**Mus musculus Tie1 – Tyrosine-protein kinase receptor Tie-1 [Q06806]**

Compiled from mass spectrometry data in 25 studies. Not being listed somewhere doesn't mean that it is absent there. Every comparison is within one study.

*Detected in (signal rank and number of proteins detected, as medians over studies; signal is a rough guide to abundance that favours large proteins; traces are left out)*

- cortical GFP-negative cells  rank 160 of 4700 (1 study)
- amniotic fluid  rank 220 of 530 (1 study)
- blood myeloid cells  rank 1800 of 6000 (1 study)
- kidney glomerulus  rank 3100 of 8800 (1 study)
- bEnd.3 cells  rank 2400 of 5300 (2 studies, 1700 to 3200)
- calvaria  rank 2400 of 4600 (1 study)
- lung  rank 3500 of 7000 (9 studies, middle half 2700 to 4000)
- glomeruli  rank 4900 of 9700 (1 study)
- glomerulus  rank 4300 of 6300 (3 studies, 3400 to 5700)

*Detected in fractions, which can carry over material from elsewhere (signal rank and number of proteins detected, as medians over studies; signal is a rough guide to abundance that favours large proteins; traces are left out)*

- brain endothelial cells, culture medium  rank 200 of 2000 (1 study)
- dermal microvascular endothelial cells, extracellular vesicles  rank 400 of 3300 (1 study)
- small intestinal epithelial cells, membranes  rank 1500 of 6400 (1 study)

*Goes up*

- Compound 27 Elovl1 inhibitor (7 days) vs vehicle — membrane fraction of bone marrow cells from INR leukemic mice co-cultured with bone marrow endothelial cells — 2.3-fold (n=3)

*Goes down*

- day 15 vs day 13 — amniotic fluid of mouse fetuses — 2.4-fold (n=3)
- day 17 vs day 11 — amniotic fluid of mouse fetuses — 4.9-fold (n=3)
- Coxiella burnetii infection vs uninfected — extracellular vesicles from J774 mouse macrophage cultures — 1.9-fold

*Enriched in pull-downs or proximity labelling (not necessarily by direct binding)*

- FZD4-BioID pull-down vs GFP-BioID pull-down — streptavidin pull-downs of V5-FZD4-BioID from mouse bEnd.3 brain endothelial cells vs streptavidin pull-downs of GFP-BioID from mouse bEnd.3 brain endothelial cells — 5.5-fold (n=2)